**Probable enoyl-CoA hydratase, mitochondrial (ech-6), Caenorhabditis elegans**

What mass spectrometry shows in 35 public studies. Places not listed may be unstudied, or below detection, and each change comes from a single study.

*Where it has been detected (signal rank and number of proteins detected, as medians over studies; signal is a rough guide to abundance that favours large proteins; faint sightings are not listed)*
intestine — no. 38 of 2100 (1 study)
whole organism — no. 76 of 4100 (6 studies, 21 to 180)
gravid adult — no. 86 of 3400 (1 study)
whole animal — no. 120 of 4300 (5 studies, 97 to 270)
whole body — no. 160 of 4900 (10 studies, middle half 100 to 280)
dauer larva — no. 160 of 3100 (1 study)
young adult — no. 200 of 3000 (4 studies, 140 to 300)
adult worm — no. 170 of 2100 (1 study)
L4 larva — no. 290 of 3800 (2 studies, 68 to 520)
larva — no. 310 of 3300 (1 study)
gonad — no. 280 of 2500 (1 study)
whole worm — no. 280 of 1400 (1 study)

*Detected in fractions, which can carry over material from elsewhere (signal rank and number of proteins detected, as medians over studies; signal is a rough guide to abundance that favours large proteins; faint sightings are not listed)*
whole-animal lysate, soluble fraction — no. 140 of 4000 (1 study)
L4 larva, mitochondria — no. 180 of 5900 (1 study)
whole animal, insoluble fraction — no. 150 of 3900 (1 study)
whole-animal lysate, insoluble fraction — no. 190 of 2700 (1 study)
whole animal, polysomes — no. 290 of 2900 (1 study)
larva, soluble fraction — no. 160 of 790 (1 study)

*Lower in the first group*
adult day 10 vs adult day 5 [single whole adult Caenorhabditis elegans worms]: 2× (n=10)
L3 larvae (exiting dauer) vs dauer larvae [whole daf-2(e1370) mutant Caenorhabditis elegans larvae]: 2× (n=3)
day 6 vs day 0, wild type [insoluble protein aggregates from Caenorhabditis elegans]: 2× (n=3)
ufd-3 mutant vs wild type [whole Caenorhabditis elegans worms]: 1.6× (n=3)
ncl-1 RNAi vs control RNAi at adult day 6 [whole adult Caenorhabditis elegans worms fed E. coli HT115]: 1.7× (n=5)
Pseudomonas aeruginosa PA14 infection vs E. coli OP50 in wild-type worms [whole adult Caenorhabditis elegans wild-type N2 worms]: 2.4× (n=5)
Pseudomonas aeruginosa PA14 infection vs E. coli OP50 in npr-8 mutant worms [whole adult Caenorhabditis elegans npr-8 mutant worms]: 3× (n=5)
200 µg/mL silica nanoparticles vs water mock control [whole 4-day-old adult Caenorhabditis elegans EG1285 unc-47p::GFP GABAergic reporter worms]: 1.7× (n=6)

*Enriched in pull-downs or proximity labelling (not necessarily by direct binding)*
anti-Lys48-linked polyubiquitin IP vs anti-FLAG control IP [immunoprecipitates from wild-type Caenorhabditis elegans at day 5 of adulthood]: quantified only in K48 polyUb IP (n=3)
GCN-1 pull-down vs N2 control [GFP-Trap pull-downs from Caenorhabditis elegans]: 2.1× (n=3)
TurboID::PRG-1 pull-down vs TurboID::PIE-1 3'UTR control [TurboID proximity-labelling pull-downs from adult Caenorhabditis elegans]: 2.8× (n=3)
TurboID::NPP-14 pull-down vs TurboID::PIE-1 3'UTR control [TurboID proximity-labelling pull-downs from adult Caenorhabditis elegans]: 3.5× (n=3)

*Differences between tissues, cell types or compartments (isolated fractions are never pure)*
gonad vs intestine, single-worm tissue [Caenorhabditis elegans]: 8.7× lower (n=6)
gonad vs intestine, tissue pooled from five worms [Caenorhabditis elegans]: 13× lower (n=4)
gonad vs intestine [Caenorhabditis elegans]: 22× lower (n=3)